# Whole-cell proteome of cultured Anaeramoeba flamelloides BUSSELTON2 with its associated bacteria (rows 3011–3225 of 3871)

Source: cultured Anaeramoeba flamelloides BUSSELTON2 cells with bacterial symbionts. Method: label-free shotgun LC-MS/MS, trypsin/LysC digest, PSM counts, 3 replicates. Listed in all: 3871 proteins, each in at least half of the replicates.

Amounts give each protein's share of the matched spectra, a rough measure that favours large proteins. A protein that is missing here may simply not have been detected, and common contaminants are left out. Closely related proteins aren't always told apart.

| rank | id | protein name | matched species | abundance (ppm) |
| --- | --- | --- | --- | --- |
| 3011 | M0812_12119 | Regulator of chromosome condensation | Anaeramoeba flamelloides | 36 |
| 3012 | M0812_24209 | Kelch domain-containing protein | Anaeramoeba flamelloides | 36 |
| 3013 | M0812_04494 | mRNA export factor | Anaeramoeba flamelloides | 36 |
| 3014 | M0812_04297 | Prolactin regulatory element-binding protein | Anaeramoeba flamelloides | 36 |
| 3015 | M0812_05781 | Transmembrane emp24 domain-containing protein a | Anaeramoeba flamelloides | 36 |
| 3016 | M0812_26299 | U3 small nucleolar RNA-associated protein | Anaeramoeba flamelloides | 36 |
| 3017 | M0812_13364 | MACPF domain-containing protein | Anaeramoeba flamelloides | 36 |
| 3018 | M0812_08406 | Mannosyl-oligosaccharide glucosidase | Anaeramoeba flamelloides | 36 |
| 3019 | M0812_05995 | Ras-related protein rab-5c | Anaeramoeba flamelloides | 36 |
| 3020 | M0812_23899 | Catechol o-methyltransferase domain-containing protein | Anaeramoeba flamelloides | 36 |
| 3021 | M0812_14698 | Tetratricopeptide repeat protein 29 | Anaeramoeba flamelloides | 36 |
| 3022 | M0812_05447 | Alpha-amylase family member | Anaeramoeba flamelloides | 36 |
| 3023 | WDP87551.1 | MAG: cupin domain-containing protein | Desulfobacter sp. | 36 |
| 3024 | M0812_05693 | BTB domain-containing protein | Anaeramoeba flamelloides | 36 |
| 3025 | M0812_25547 | Proteasome subunit beta | Anaeramoeba flamelloides | 36 |
| 3026 | M0812_15078 | U3 small nucleolar RNA-associated protein 4 | Anaeramoeba flamelloides | 36 |
| 3027 | M0812_28582 | Omega-amidase nit2 | Anaeramoeba flamelloides | 36 |
| 3028 | M0812_03606 | Signal recognition particle receptor subunit beta | Anaeramoeba flamelloides | 36 |
| 3029 | M0812_09763 | Proteophosphoglycan ppg4 | Anaeramoeba flamelloides | 36 |
| 3030 | M0812_16718 | Trafficking protein particle complex subunit | Anaeramoeba flamelloides | 36 |
| 3031 | M0812_14461 | Uncharacterized protein | Anaeramoeba flamelloides | 36 |
| 3032 | M0812_20971 | Serine protease | Anaeramoeba flamelloides | 36 |
| 3033 | M0812_19507 | Cell division control protein 48 | Anaeramoeba flamelloides | 36 |
| 3034 | M0812_12452 | Thiol protease-related | Anaeramoeba flamelloides | 36 |
| 3035 | M0812_16773 | Serine protease | Anaeramoeba flamelloides | 36 |
| 3036 | M0812_06271 | D-importin 7/ranbp7 | Anaeramoeba flamelloides | 36 |
| 3037 | M0812_23171 | 3'-phosphate/5'-hydroxy nucleic acid ligase | Anaeramoeba flamelloides | 36 |
| 3038 | M0812_21466 | Ankyrin repeat-containing protein | Anaeramoeba flamelloides | 36 |
| 3039 | M0812_28534 | Actin-related protein 2/3 complex subunit 5 | Anaeramoeba flamelloides | 36 |
| 3040 | M0812_04786 | BTB domain-containing protein | Anaeramoeba flamelloides | 36 |
| 3041 | M0812_28498 | Cnh domain containing | Anaeramoeba flamelloides | 36 |
| 3042 | M0812_14476 | Zcchc10 protein | Anaeramoeba flamelloides | 36 |
| 3043 | M0812_21115 | Alpha-1,4 glucan phosphorylase | Anaeramoeba flamelloides | 36 |
| 3044 | WDP86614.1 | MAG: 3-deoxy-8-phosphooctulonate synthase | Desulfobacter sp. | 36 |
| 3045 | M0812_05028 | BTB domain-containing protein | Anaeramoeba flamelloides | 36 |
| 3046 | M0812_15018 | Esophageal cancer associated protein | Anaeramoeba flamelloides | 36 |
| 3047 | WDP86478.1 | MAG: homoserine dehydrogenase | Desulfobacter sp. | 36 |
| 3048 | M0812_15121 | Notchless | Anaeramoeba flamelloides | 35 |
| 3049 | M0812_16821 | Ras and ef-hand domain-containing protein | Anaeramoeba flamelloides | 35 |
| 3050 | M0812_29547 | VWFA domain-containing protein | Anaeramoeba flamelloides | 35 |
| 3051 | M0812_08877 | BTB domain-containing protein | Anaeramoeba flamelloides | 35 |
| 3052 | M0812_21938 | Uncharacterized protein | Anaeramoeba flamelloides | 35 |
| 3053 | M0812_15277 | Ras gtpase-activating protein | Anaeramoeba flamelloides | 35 |
| 3054 | M0812_20124 | Ras gtpase-activating protein | Anaeramoeba flamelloides | 35 |
| 3055 | M0812_13676 | Btk-binding protein-related | Anaeramoeba flamelloides | 35 |
| 3056 | M0812_18592 | Chascon isoform d-related | Anaeramoeba flamelloides | 35 |
| 3057 | WDP84955.1 | MAG: P-II family nitrogen regulator | Desulfobacter sp. | 35 |
| 3058 | M0812_27730 | Ankyrin repeat ph and sec7 domain containing protein secg-related | Anaeramoeba flamelloides | 35 |
| 3059 | M0812_06065 | Replication factor c subunit | Anaeramoeba flamelloides | 35 |
| 3060 | M0812_03838 | dynamin GTPase | Anaeramoeba flamelloides | 35 |
| 3061 | WDP87645.1 | MAG: FAD-dependent oxidoreductase | Desulfobacter sp. | 34 |
| 3062 | WDP83906.1 | MAG: phosphoribosylglycinamide formyltransferase | Desulfobacter sp. | 34 |
| 3063 | M0812_00545 | High mobility group protein dsp1 | Anaeramoeba flamelloides | 34 |
| 3064 | WDP87379.1 | MAG: hypothetical protein HUN05_21495 | Desulfobacter sp. | 34 |
| 3065 | M0812_02328 | RBR-type E3 ubiquitin transferase | Anaeramoeba flamelloides | 34 |
| 3066 | WDP87946.1 | MAG: aldehyde dehydrogenase family protein | Desulfobacter sp. | 34 |
| 3067 | M0812_27835 | F-box only protein | Anaeramoeba flamelloides | 34 |
| 3068 | M0812_29221 | Electron carrier/ protein disulfide oxidoreductase | Anaeramoeba flamelloides | 34 |
| 3069 | M0812_09156 | Bactericidal permeability-increasing bpi protein-related | Anaeramoeba flamelloides | 34 |
| 3070 | M0812_25800 | Alpha-14-glucan | Anaeramoeba flamelloides | 34 |
| 3071 | WDP84971.1 | MAG: 3-methyl-2-oxobutanoate hydroxymethyltransferase | Desulfobacter sp. | 34 |
| 3072 | M0812_17284 | Ras and ef-hand domain-containing protein | Anaeramoeba flamelloides | 34 |
| 3073 | M0812_29538 | Inorganic pyrophosphatase | Anaeramoeba flamelloides | 34 |
| 3074 | M0812_22298 | Btk-binding protein-related | Anaeramoeba flamelloides | 34 |
| 3075 | M0812_10169 | Regulator of chromosome condensation protein | Anaeramoeba flamelloides | 33 |
| 3076 | WDP86265.1 | MAG: preprotein translocase subunit YajC | Desulfobacter sp. | 33 |
| 3077 | M0812_01325 | Ribonuclease t2 | Anaeramoeba flamelloides | 33 |
| 3078 | M0812_26525 | enoyl-[acyl-carrier-protein] reductase | Anaeramoeba flamelloides | 33 |
| 3079 | M0812_19267 | Transformer-2 sex-determining protein-related | Anaeramoeba flamelloides | 33 |
| 3080 | WDP87634.1 | MAG: cysteine synthase A | Desulfobacter sp. | 33 |
| 3081 | M0812_09822 | glycerol kinase | Anaeramoeba flamelloides | 33 |
| 3082 | M0812_00816 | Protein yhfa | Anaeramoeba flamelloides | 33 |
| 3083 | M0812_30254 | Spry domain containing socs box protein | Anaeramoeba flamelloides | 33 |
| 3084 | M0812_06503 | Ras and ef-hand domain-containing protein | Anaeramoeba flamelloides | 33 |
| 3085 | M0812_13908 | Trailer hitch isoform h | Anaeramoeba flamelloides | 33 |
| 3086 | M0812_25267 | Alpha-protein kinase vwka | Anaeramoeba flamelloides | 33 |
| 3087 | M0812_06061 | Ras-related protein rab-5c | Anaeramoeba flamelloides | 33 |
| 3088 | M0812_09080 | Coiled-coil-helix-coiled-coil-helix domain-containing protein | Anaeramoeba flamelloides | 33 |
| 3089 | M0812_26318 | Transmembrane emp24 domain-containing protein a | Anaeramoeba flamelloides | 33 |
| 3090 | M0812_01920 | Proteasome subunit beta | Anaeramoeba flamelloides | 33 |
| 3091 | M0812_07474 | Ras gtpase-activating protein | Anaeramoeba flamelloides | 33 |
| 3092 | M0812_00467 | Small rab-related gtpase | Anaeramoeba flamelloides | 33 |
| 3093 | M0812_03587 | Pnas-related | Anaeramoeba flamelloides | 33 |
| 3094 | M0812_01357 | Transmembrane protein | Anaeramoeba flamelloides | 33 |
| 3095 | M0812_15628 | DUF4419 domain-containing protein | Anaeramoeba flamelloides | 33 |
| 3096 | M0812_27647 | protein disulfide-isomerase | Anaeramoeba flamelloides | 33 |
| 3097 | M0812_22198 | Receptor expression-enhancing protein | Anaeramoeba flamelloides | 33 |
| 3098 | M0812_30235 | Aminoacyltransferase | Anaeramoeba flamelloides | 33 |
| 3099 | M0812_06174 | Uridine nucleosidase | Anaeramoeba flamelloides | 33 |
| 3100 | M0812_25077 | Transmembrane emp24 domain-containing protein a | Anaeramoeba flamelloides | 33 |
| 3101 | M0812_09832 | Rap1 gtpase-gdp dissociation stimulator | Anaeramoeba flamelloides | 33 |
| 3102 | M0812_13326 | Dimethylargininase | Anaeramoeba flamelloides | 33 |
| 3103 | M0812_11432 | Vacuolar protein sorting-associated protein vta1 | Anaeramoeba flamelloides | 33 |
| 3104 | M0812_12924 | Guanine nucleotide-binding protein g(O) subunit alpha | Anaeramoeba flamelloides | 33 |
| 3105 | WDP85026.1 | MAG: hypothetical protein HUN05_07645 | Desulfobacter sp. | 32 |
| 3106 | M0812_27213 | ATPase ASNA1 homolog | Anaeramoeba flamelloides | 32 |
| 3107 | M0812_17551 | BTB domain-containing protein | Anaeramoeba flamelloides | 32 |
| 3108 | WDP87465.1 | MAG: hydrogenase expression/formation protein HypE | Desulfobacter sp. | 32 |
| 3109 | M0812_21291 | Opossum | Anaeramoeba flamelloides | 32 |
| 3110 | M0812_15946 | Eukaryotic translation initiation factor 4b/4h | Anaeramoeba flamelloides | 32 |
| 3111 | M0812_11592 | Import inner membrane translocase subunit tim16 | Anaeramoeba flamelloides | 32 |
| 3112 | M0812_19586 | Guanine nucleotide-binding protein g(O) subunit alpha | Anaeramoeba flamelloides | 32 |
| 3113 | M0812_06684 | Adenylosuccinate lyase | Anaeramoeba flamelloides | 32 |
| 3114 | M0812_09483 | Ngep-related | Anaeramoeba flamelloides | 32 |
| 3115 | M0812_13806 | Grpe protein | Anaeramoeba flamelloides | 32 |
| 3116 | M0812_20465 | START domain-containing protein | Anaeramoeba flamelloides | 32 |
| 3117 | M0812_17299 | PH domain-containing protein | Anaeramoeba flamelloides | 32 |
| 3118 | M0812_27568 | Uncharacterized protein | Anaeramoeba flamelloides | 32 |
| 3119 | M0812_00882 | 5'-deoxynucleotidase | Anaeramoeba flamelloides | 32 |
| 3120 | M0812_21862 | Import inner membrane translocase subunit tim16 | Anaeramoeba flamelloides | 32 |
| 3121 | M0812_08435 | Fat atypical cadherin | Anaeramoeba flamelloides | 32 |
| 3122 | M0812_10651 | RNA-binding protein cp33 | Anaeramoeba flamelloides | 32 |
| 3123 | M0812_12395 | Abl interactor family member | Anaeramoeba flamelloides | 32 |
| 3124 | M0812_00562 | Arb2 domain-containing protein | Anaeramoeba flamelloides | 32 |
| 3125 | M0812_04899 | RanBD1 domain-containing protein | Anaeramoeba flamelloides | 32 |
| 3126 | M0812_08309 | Expp1 protein | Anaeramoeba flamelloides | 32 |
| 3127 | WDP87350.1 | MAG: molybdenum cofactor biosynthesis protein MoaB | Desulfobacter sp. | 32 |
| 3128 | M0812_00225 | Ras gtpase-activating protein | Anaeramoeba flamelloides | 32 |
| 3129 | M0812_24046 | Jm1 protein | Anaeramoeba flamelloides | 32 |
| 3130 | WDP86630.1 | MAG: 6-phosphofructokinase | Desulfobacter sp. | 32 |
| 3131 | WDP83994.1 | MAG: ornithine--oxo-acid transaminase | Desulfobacter sp. | 32 |
| 3132 | M0812_05553 | Nucleotide-binding protein nbp35 -related | Anaeramoeba flamelloides | 32 |
| 3133 | WDP86231.1 | MAG: ABC transporter ATP-binding protein | Desulfobacter sp. | 32 |
| 3134 | M0812_13045 | Eukaryotic translation initiation factor 3 subunit h | Anaeramoeba flamelloides | 32 |
| 3135 | WDP86016.1 | MAG: UDP-N-acetylglucosamine 1-carboxyvinyltransferase | Desulfobacter sp. | 32 |
| 3136 | WDP87813.1 | MAG: zinc-ribbon domain-containing protein | Desulfobacter sp. | 32 |
| 3137 | M0812_14337 | Actin-5c-related | Anaeramoeba flamelloides | 32 |
| 3138 | M0812_09220 | Dystroglycan-related | Anaeramoeba flamelloides | 32 |
| 3139 | M0812_10164 | Uncharacterized protein | Anaeramoeba flamelloides | 31 |
| 3140 | WDP87466.1 | MAG: hydrogenase formation protein HypD | Desulfobacter sp. | 31 |
| 3141 | M0812_09364 | Dystroglycan-related | Anaeramoeba flamelloides | 31 |
| 3142 | WDP86087.1 | MAG: formate dehydrogenase-N subunit alpha | Desulfobacter sp. | 31 |
| 3143 | WDP87381.1 | MAG: P-loop NTPase | Desulfobacter sp. | 31 |
| 3144 | M0812_21286 | non-specific serine/threonine protein kinase | Anaeramoeba flamelloides | 31 |
| 3145 | M0812_23153 | Sorting nexin | Anaeramoeba flamelloides | 31 |
| 3146 | M0812_11184 | Sel1-repeat-containing protein ybeq | Anaeramoeba flamelloides | 31 |
| 3147 | M0812_16554 | Heat shock protein | Anaeramoeba flamelloides | 31 |
| 3148 | M0812_17285 | Protein diaphanous | Anaeramoeba flamelloides | 31 |
| 3149 | M0812_15167 | Guanine nucleotide-binding protein g(O) subunit alpha | Anaeramoeba flamelloides | 31 |
| 3150 | M0812_28679 | Phosphatidylserine synthase | Anaeramoeba flamelloides | 31 |
| 3151 | M0812_18523 | Import inner membrane translocase subunit tim44 | Anaeramoeba flamelloides | 31 |
| 3152 | WDP86937.1 | MAG: AAA family ATPase | Desulfobacter sp. | 31 |
| 3153 | M0812_13658 | Coatomer subunit alpha | Anaeramoeba flamelloides | 31 |
| 3154 | M0812_29306 | Uncharacterized protein | Anaeramoeba flamelloides | 30 |
| 3155 | M0812_29732 | Dtdp-d-glucose 46-dehydratase-related | Anaeramoeba flamelloides | 30 |
| 3156 | M0812_16404 | Btk-binding protein-related | Anaeramoeba flamelloides | 30 |
| 3157 | M0812_04727 | UBIQUITIN-60S ribosomal protein L40-2 | Anaeramoeba flamelloides | 30 |
| 3158 | M0812_22359 | Pectate lyase (Eurofung) | Anaeramoeba flamelloides | 30 |
| 3159 | M0812_14354 | Fibronectin type iii domain-containing 3ba-related | Anaeramoeba flamelloides | 30 |
| 3160 | M0812_16033 | Beach domain-containing protein | Anaeramoeba flamelloides | 30 |
| 3161 | M0812_16101 | Histone H3 | Anaeramoeba flamelloides | 30 |
| 3162 | M0812_17882 | Dihydrolipoyl dehydrogenase | Anaeramoeba flamelloides | 30 |
| 3163 | M0812_11784 | Elongator complex protein 2 | Anaeramoeba flamelloides | 30 |
| 3164 | M0812_11246 | Import inner membrane translocase subunit tim44 | Anaeramoeba flamelloides | 30 |
| 3165 | M0812_09045 | Geranylgeranyl transferase type-2 subunit beta | Anaeramoeba flamelloides | 30 |
| 3166 | M0812_14697 | Fumarate reductase | Anaeramoeba flamelloides | 30 |
| 3167 | M0812_28483 | Spry domain containing socs box protein | Anaeramoeba flamelloides | 30 |
| 3168 | M0812_29792 | Uncharacterized protein | Anaeramoeba flamelloides | 30 |
| 3169 | M0812_15532 | Import inner membrane translocase subunit tim16 | Anaeramoeba flamelloides | 30 |
| 3170 | M0812_11037 | glycerol kinase | Anaeramoeba flamelloides | 30 |
| 3171 | M0812_14294 | small monomeric GTPase | Anaeramoeba flamelloides | 30 |
| 3172 | M0812_22035 | Er ubiquitin family protein | Anaeramoeba flamelloides | 30 |
| 3173 | M0812_25782 | Autophagy-related 18a isoform e | Anaeramoeba flamelloides | 30 |
| 3174 | M0812_14815 | Vesicular mannose-binding lectin | Anaeramoeba flamelloides | 29 |
| 3175 | M0812_03296 | Guanine nucleotide-binding protein g(O) subunit alpha | Anaeramoeba flamelloides | 29 |
| 3176 | M0812_13866 | Uncharacterized protein | Anaeramoeba flamelloides | 29 |
| 3177 | M0812_02424 | Porcupine | Anaeramoeba flamelloides | 29 |
| 3178 | M0812_24711 | Ras-related protein rab-2a | Anaeramoeba flamelloides | 29 |
| 3179 | M0812_19880 | UDP-N-acetylglucosamine diphosphorylase | Anaeramoeba flamelloides | 29 |
| 3180 | M0812_14170 | PSI domain-containing protein | Anaeramoeba flamelloides | 29 |
| 3181 | M0812_25167 | Uncharacterized protein | Anaeramoeba flamelloides | 29 |
| 3182 | M0812_15771 | Ras and ef-hand domain-containing protein | Anaeramoeba flamelloides | 29 |
| 3183 | M0812_19379 | tRNA (guanine(37)-N1)-methyltransferase | Anaeramoeba flamelloides | 29 |
| 3184 | M0812_13768 | Opossum isoform a | Anaeramoeba flamelloides | 29 |
| 3185 | M0812_21182 | Phospholipid-transporting ATPase | Anaeramoeba flamelloides | 29 |
| 3186 | M0812_04761 | DNA-directed RNA polymerase ii subunit rpb9 | Anaeramoeba flamelloides | 29 |
| 3187 | WDP85939.1 | MAG: phosphatidylserine decarboxylase family protein | Desulfobacter sp. | 29 |
| 3188 | M0812_28496 | Calcineurin-like phosphoesterase domain-containing protein | Anaeramoeba flamelloides | 29 |
| 3189 | M0812_16982 | Adp-ribose glycohydrolase macrod2 | Anaeramoeba flamelloides | 29 |
| 3190 | M0812_20497 | Ribulose-phosphate 3-epimerase | Anaeramoeba flamelloides | 29 |
| 3191 | M0812_16301 | BTB domain-containing protein | Anaeramoeba flamelloides | 29 |
| 3192 | WDP85501.1 | MAG: ATP-binding cassette domain-containing protein | Desulfobacter sp. | 29 |
| 3193 | M0812_04622 | Uncharacterized protein | Anaeramoeba flamelloides | 29 |
| 3194 | M0812_21781 | guanylate kinase | Anaeramoeba flamelloides | 29 |
| 3195 | WDP85242.1 | MAG: cytoplasmic protein | Desulfobacter sp. | 29 |
| 3196 | M0812_17023 | F-box only protein | Anaeramoeba flamelloides | 29 |
| 3197 | M0812_02682 | Uridine kinase | Anaeramoeba flamelloides | 29 |
| 3198 | WDP86928.1 | MAG: hypothetical protein HUN05_18855 | Desulfobacter sp. | 29 |
| 3199 | M0812_27236 | Heterogeneous nuclear ribonucleoprotein 87f-related | Anaeramoeba flamelloides | 29 |
| 3200 | M0812_06945 | Sec24-related protein | Anaeramoeba flamelloides | 29 |
| 3201 | M0812_01773 | Endothelial differentiation-related factor | Anaeramoeba flamelloides | 29 |
| 3202 | WDP86680.1 | MAG: TetR/AcrR family transcriptional regulator | Desulfobacter sp. | 29 |
| 3203 | M0812_08533 | Synembryn | Anaeramoeba flamelloides | 29 |
| 3204 | M0812_25555 | Serine/threonine-protein phosphatase 6 regulatory subunit | Anaeramoeba flamelloides | 29 |
| 3205 | M0812_28843 | Calcium binding protein | Anaeramoeba flamelloides | 29 |
| 3206 | WDP85860.1 | MAG: cytochrome c family protein | Desulfobacter sp. | 29 |
| 3207 | M0812_19088 | Elongin-C | Anaeramoeba flamelloides | 29 |
| 3208 | M0812_19483 | A-type inclusion protein | Anaeramoeba flamelloides | 28 |
| 3209 | M0812_11888 | Proteasome activator complex subunit | Anaeramoeba flamelloides | 28 |
| 3210 | M0812_23222 | Immunoglobulin (Cd79a)-binding protein | Anaeramoeba flamelloides | 28 |
| 3211 | WDP86270.1 | MAG: elongation factor P | Desulfobacter sp. | 28 |
| 3212 | M0812_25604 | Stress response protein nst1 | Anaeramoeba flamelloides | 28 |
| 3213 | M0812_01376 | V-type proton ATPase subunit C | Anaeramoeba flamelloides | 28 |
| 3214 | M0812_30185 | Replication protein A subunit | Anaeramoeba flamelloides | 28 |
| 3215 | WDP84407.1 | MAG: leucyl aminopeptidase | Desulfobacter sp. | 28 |
| 3216 | M0812_09003 | Guanine nucleotide-binding protein g(O) subunit alpha | Anaeramoeba flamelloides | 28 |
| 3217 | WDP87640.1 | MAG: pyrroline-5-carboxylate reductase | Desulfobacter sp. | 28 |
| 3218 | WDP87998.1 | MAG: methylenetetrahydrofolate reductase | Desulfobacter sp. | 28 |
| 3219 | WDP87425.1 | MAG: methylenetetrahydrofolate reductase | Desulfobacter sp. | 28 |
| 3220 | WDP84694.1 | MAG: YkgJ family cysteine cluster protein | Desulfobacter sp. | 28 |
| 3221 | M0812_01044 | Histone h1 | Anaeramoeba flamelloides | 28 |
| 3222 | M0812_08708 | Importin subunit alpha | Anaeramoeba flamelloides | 28 |
| 3223 | WDP84865.1 | MAG: orotate phosphoribosyltransferase | Desulfobacter sp. | 28 |
| 3224 | WDP86162.1 | MAG: glutamate-1-semialdehyde 2,1-aminomutase | Desulfobacter sp. | 28 |
| 3225 | M0812_23064 | Sh3 and f-bar domain-containing protein | Anaeramoeba flamelloides | 28 |